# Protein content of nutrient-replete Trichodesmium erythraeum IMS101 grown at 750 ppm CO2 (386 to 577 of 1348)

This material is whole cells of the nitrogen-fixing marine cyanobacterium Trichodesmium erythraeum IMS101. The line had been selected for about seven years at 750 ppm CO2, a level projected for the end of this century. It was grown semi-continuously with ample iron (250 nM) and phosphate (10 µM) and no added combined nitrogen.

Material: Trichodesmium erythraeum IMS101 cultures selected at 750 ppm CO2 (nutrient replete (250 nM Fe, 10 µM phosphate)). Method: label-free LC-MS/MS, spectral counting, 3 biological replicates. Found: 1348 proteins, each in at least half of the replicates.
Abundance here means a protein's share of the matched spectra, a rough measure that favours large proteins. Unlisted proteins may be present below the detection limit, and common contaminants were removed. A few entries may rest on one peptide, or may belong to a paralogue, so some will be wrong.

gene or accession,name,abundance (%)
gi|113476566,rpsH gene product,0.076
gi|113477560,nitrogen fixation protein NifX,0.076
gi|113477104,protoporphyrin IX magnesium-chelatase,0.076
gi|113476174,plastocyanin,0.076
gi|113474221,heme oxygenase,0.076
gi|113476882,hydrogen:quinone oxidoreductase,0.075
gi|113474434,ATP phosphoribosyltransferase regulatory subunit,0.075
gi|113476556,30S ribosomal protein S11,0.075
gi|113474296,hemolysin-type calcium-binding protein,0.075
gi|113474552,hypothetical protein,0.075
gi|113474106,short-chain dehydrogenase/reductase SDR,0.075
gi|113477534,Mo-dependent nitrogenase-like,0.075
gi|113476205,phosphoribosylformylglycinamidine synthase II,0.075
gi|113476214,DSBA oxidoreductase,0.074
gi|113476921,Na-Ca exchanger/integrin-beta4,0.074
gi|113476150,30S ribosomal protein S16P,0.074
gi|113477135,FAD-dependent pyridine nucleotide-disulfide oxidoreductase,0.074
gi|113476173,"cytochrome c, class I",0.074
gi|113475191,glycosyl transferase family protein,0.073
gi|113476611,hypothetical protein,0.073
gi|113474399,6-phosphogluconolactonase,0.073
gi|113477001,NADH dehydrogenase subunit J,0.073
gi|113477447,glutathione S-transferase-like protein,0.072
gi|113475013,ychF gene product,0.071
gi|113473965,hypothetical protein,0.071
gi|113475485,putative glycerol-3-phosphate acyltransferase PlsX,0.071
gi|113477590,methenyltetrahydrofolate cyclohydrolase,0.071
gi|113474824,hypothetical protein,0.071
gi|113475094,"peptidase S9, prolyl oligopeptidase active site region",0.071
gi|113477760,FeS assembly ATPase SufC,0.071
gi|113477759,cysteine desulfurase activator complex subunit SufB,0.071
gi|113478035,surface antigen (D15),0.071
gi|113477278,beta-ketoacyl synthase,0.071
gi|113478169,calcium-translocating P-type ATPase,0.07
gi|113474610,glk gene product,0.07
gi|113474405,,0.07
gi|113476816,hypothetical protein,0.07
gi|113476111,methionine synthase,0.069
gi|113476578,rplD gene product,0.069
gi|113475973,hypothetical protein,0.069
gi|113477693,hypothetical protein,0.068
gi|113476647,phytanoyl-CoA dioxygenase,0.068
gi|113475475,methionyl-tRNA synthetase,0.068
gi|113477800,hypothetical protein,0.067
gi|113474156,hypothetical protein,0.067
gi|113473950,arsenite-activated ATPase ArsA,0.067
gi|113474020,protochlorophyllide oxidoreductase,0.066
gi|113477620,glutathione synthetase,0.066
gi|113474185,aspartate aminotransferase,0.066
gi|113474811,aspartate aminotransferase,0.066
gi|113475918,hypothetical protein,0.066
gi|113474782,HEAT repeat-containing PBS lyase,0.066
gi|113474942,hypothetical protein,0.066
gi|113476378,hypothetical protein,0.066
gi|113477540,hypothetical protein,0.065
gi|113474280,methionine aminopeptidase,0.065
gi|113474316,tyrosyl-tRNA synthetase,0.065
gi|113478307,oxidoreductase-like protein,0.065
gi|113475187,hypothetical protein,0.065
gi|113474822,peptidase M61,0.065
gi|113477208,hypothetical protein,0.064
gi|113476655,taurine dioxygenase,0.064
gi|113474444,dihydrodipicolinate synthase,0.064
gi|113476239,signal transduction protein,0.064
gi|113475637,peptidase-like protein,0.064
gi|113476497,hypothetical protein,0.064
gi|113477955,homoserine dehydrogenase,0.063
gi|113476817,protein serine/threonine phosphatase,0.063
gi|161485632,1-deoxy-D-xylulose 5-phosphate reductoisomerase,0.063
gi|113477840,type 11 methyltransferase,0.063
gi|113477761,FeS assembly protein SufD,0.063
gi|113477561,hypothetical protein,0.063
gi|113475550,rplT gene product,0.063
gi|113476915,nitrogen-fixing NifU-like protein,0.063
gi|113474517,Na-Ca exchanger/integrin-beta4,0.062
gi|113477019,"peptidase S1 and S6, chymotrypsin/Hap",0.062
gi|113476770,50S ribosomal protein L21,0.062
gi|113475905,C-methyltransferase,0.062
gi|113476402,peptidase-like protein,0.062
gi|113475227,transglutaminase,0.061
gi|113477444,molecular chaperone DnaK,0.061
gi|113474941,Thf1-like protein,0.06
gi|113475005,ATP-dependent Clp protease-like protein,0.06
gi|113477563,UBA/THIF-type NAD/FAD binding fold,0.06
gi|113474598,hisS gene product,0.06
gi|113476480,hypothetical protein,0.06
gi|113475446,surE gene product,0.059
gi|113474480,hypothetical protein,0.059
gi|113478319,phosphonate ABC transporter periplasmic phosphonate-binding protein,0.059
gi|113475880,HEAT repeat-containing PBS lyase,0.059
gi|113477987,aminopeptidase P,0.059
gi|113474571,squalene-hopene cyclase,0.059
gi|113476184,hypothetical protein,0.059
gi|113475513,phosphoribulokinase,0.059
gi|113476054,GTP-binding protein LepA,0.058
gi|113476827,thioredoxin,0.058
gi|113474596,inositol-1(or 4)-monophosphatase,0.057
gi|113475177,hypothetical protein,0.057
gi|113474972,photosystem I reaction center protein subunit XI,0.057
gi|113474345,rpsJ gene product,0.057
gi|113475705,"peptidase S9, prolyl oligopeptidase active site region",0.057
gi|113476106,phycobilisome linker polypeptide,0.057
gi|113475915,glutamate-5-semialdehyde dehydrogenase,0.057
gi|113476992,,0.057
gi|113477415,nusA gene product,0.057
gi|113476342,hypothetical protein,0.057
gi|113477788,hypothetical protein,0.057
gi|113477006,psbE gene product,0.056
gi|113474163,rplS gene product,0.056
gi|113474580,nusB gene product,0.056
gi|113476574,50S ribosomal protein L22,0.056
gi|113474254,hypothetical protein,0.056
gi|113477202,OmpA/MotB protein,0.056
gi|113474868,hypothetical protein,0.056
gi|113475390,hemE gene product,0.056
gi|113475076,chromosome segregation ATPase-like protein,0.055
gi|113475470,cytochrome b6-f complex iron-sulfur subunit,0.055
gi|113476518,hisD gene product,0.055
gi|113477463,cell wall hydrolase/autolysin,0.055
gi|113476572,rplP gene product,0.055
gi|113474511,NAD(P)H-quinone oxidoreductase subunit F,0.055
gi|113476554,rplQ gene product,0.055
gi|113476670,aldo/keto reductase,0.055
gi|113478339,anti-sigma-factor antagonist,0.055
gi|113478121,Na-Ca exchanger/integrin-beta4,0.054
gi|113475991,hypothetical protein,0.054
gi|113475271,NADH dehydrogenase subunit H,0.054
gi|113477741,hypothetical protein,0.054
gi|113475420,type II secretion system protein E,0.054
gi|113474803,photosystem I reaction center subunit IV,0.054
gi|113474361,hypothetical protein,0.053
gi|113474911,cytochrome b6,0.053
gi|113475077,cyclic nucleotide-regulated ABC bacteriocin/lantibiotic exporter,0.053
gi|113476885,glycosyl transferase family protein,0.053
gi|113474974,2-phosphosulfolactate phosphatase,0.053
gi|113476287,"cytochrome c, class I",0.053
gi|113475587,extracellular solute-binding protein,0.053
gi|113476410,hypothetical protein,0.053
gi|113477342,hypothetical protein,0.052
gi|113475682,Crp/FNR family transcriptional regulator,0.052
gi|113474484,transcriptional modulator of MazE/toxin MazF,0.052
gi|113475492,geranylgeranyl reductase,0.052
gi|113476536,hydroxyneurosporene-O-methyltransferase,0.052
gi|113474158,rplJ gene product,0.052
gi|113474583,argininosuccinate lyase,0.052
gi|113477731,groES gene product,0.052
gi|113477432,hypothetical protein,0.052
gi|113474016,Pirin-like protein,0.052
gi|113476564,rplR gene product,0.051
gi|113476329,hypothetical protein,0.051
gi|113474154,asparaginase,0.051
gi|113476020,type 11 methyltransferase,0.051
gi|113477691,Ferritin and Dps,0.051
gi|113475422,molecular chaperone DnaK,0.05
gi|113475195,chromosome segregation ATPase-like protein,0.05
gi|113476776,hypothetical protein,0.05
gi|113474178,putative alpha-isopropylmalate/homocitrate synthase family transferase,0.05
gi|113477393,zeta-carotene desaturase,0.05
gi|113477718,glutamate dehydrogenase,0.05
gi|113474112,hypothetical protein,0.05
gi|113476036,C-terminal processing peptidase-2,0.05
gi|113474172,cytochrome c oxidase II,0.049
gi|113477272,hypothetical protein,0.049
gi|113474312,"cobalamin synthesis protein, P47K",0.049
gi|113475368,"lipase, class 3",0.049
gi|113476104,photosystem antenna protein-like protein,0.049
gi|113477868,Mg-protoporphyrin IX methyl transferase,0.049
gi|113474328,aldo/keto reductase,0.049
gi|113476449,thioredoxin domain-containing protein,0.049
gi|113475269,NADH dehydrogenase subunit J,0.049
gi|113476985,hypothetical protein,0.049
gi|113474945,dapF gene product,0.049
gi|113476582,single-stranded nucleic acid binding R3H,0.049
gi|113476984,pheS gene product,0.049
gi|113474217,ABC transporter-like protein,0.049
gi|113477532,pentapeptide repeat-containing protein,0.048
gi|113476568,rplX gene product,0.048
gi|113474063,trans-hexaprenyltranstransferase,0.048
gi|113476472,hypothetical protein,0.048
gi|113475655,hypothetical protein,0.048
gi|113477789,type 11 methyltransferase,0.048
gi|113475423,chaperone protein DnaJ,0.048
gi|113477388,hypothetical protein,0.048
gi|113475498,hypothetical protein,0.048
gi|113475072,"dTDP-4-dehydrorhamnose 3,5-epimerase",0.048
gi|113476024,hypothetical protein,0.048
gi|113476451,chorismate synthase,0.048
gi|113475652,hypothetical protein,0.047
gi|113475947,anti-sigma-factor antagonist domain-containing protein,0.047
gi|113474171,cytochrome-c oxidase,0.047
gi|113474870,hypothetical protein,0.047
gi|113474663,carbohydrate-selective porin OprB,0.047